Title: PDF1B (Peptide deformylase 1B, chloroplastic/mitochondrial), Arabidopsis thaliana

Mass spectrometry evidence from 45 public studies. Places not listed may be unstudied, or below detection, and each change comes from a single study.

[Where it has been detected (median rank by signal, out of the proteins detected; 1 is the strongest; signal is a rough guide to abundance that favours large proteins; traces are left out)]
seedling — #1100 of 3800 (19 studies, middle half 960 to 1500)
rosette — #1100 of 3800 (3 studies, 940 to 1100)
shoot — #1300 of 4400 (5 studies, 990 to 1500)
leaf — #990 of 2600 (11 studies, middle half 860 to 1300)
seedling (Arabidopsis thaliana with Actinacidiphila bryophytorum) — #1300 of 2400 (1 study)
whole plant — #1900 of 4600 (5 studies, 860 to 2800)
seedling (Arabidopsis thaliana with Actinacidiphila cocklensis) — #1400 of 2400 (1 study)
leaf epidermis — #2200 of 3700 (1 study)
leaf epidermis (Arabidopsis thaliana with Fusarium graminearum) — #2300 of 3600 (1 study)

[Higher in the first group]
deg1 mutant vs wild type, normal light [leaves of 5-week-old Arabidopsis thaliana Col-0 plants]: 1.6-fold (n=4)
72 h vs 48 h after imbibition [seeds of Arabidopsis thaliana Col-0]: 2.9-fold (n=3)
imbibed (48 h) vs after-ripened seeds, monosomal fraction [seeds of Arabidopsis thaliana accession Cvi-0]: 2.8-fold (n=3)
clpc1 mutant vs wild type [seedlings of Arabidopsis thaliana Col-0]: 1.7-fold (n=3)
24 h white light vs 0 h (etiolated) [whole seedlings of Arabidopsis thaliana Col-0 grown 3 days in the dark]: 2.3-fold (n=3)
48 h white light vs 0 h (etiolated) [whole seedlings of Arabidopsis thaliana Col-0 grown 3 days in the dark]: 2.7-fold (n=3)
72 h white light vs 0 h (etiolated) [whole seedlings of Arabidopsis thaliana Col-0 grown 3 days in the dark]: 2.3-fold (n=3)
96 h white light vs 0 h (etiolated) [whole seedlings of Arabidopsis thaliana Col-0 grown 3 days in the dark]: 2.3-fold (n=3)

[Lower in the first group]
simultaneous copper and iron deficiency vs control [rosette leaves of hydroponically grown Arabidopsis thaliana Col-0 plants]: 1.8-fold (n=4)
150 mM NaCl for 2 days vs untreated, in Col-0 [seedlings of Arabidopsis thaliana Col-0]: 1.9-fold (n=3)
lincomycin vs untreated, in Col-0 [6-day-old Arabidopsis thaliana Col-0 seedlings]: 4.7-fold (n=3)
lincomycin vs untreated, in gun1-102 mutant [6-day-old Arabidopsis thaliana gun1-102 mutant seedlings]: 2.6-fold (n=3)
var1-1 mutant vs wild type, under cold stress at 12 °C [whole Arabidopsis thaliana plants]: 1.5-fold (n=3)
carbon starvation vs control with carbon [Arabidopsis thaliana Col-0 plants]: 1.6-fold (n=4)
nitrogen starvation vs control with nitrogen [Arabidopsis thaliana Col-0 plants]: 2.6-fold (n=4)
nitrogen starvation vs control with nitrogen, in atg5 knockout [Arabidopsis thaliana plants]: 2.7-fold (n=4)
nitrogen starvation vs control with nitrogen, in atg7 knockout [Arabidopsis thaliana plants]: 53-fold (n=4); this study has 2 more such comparisons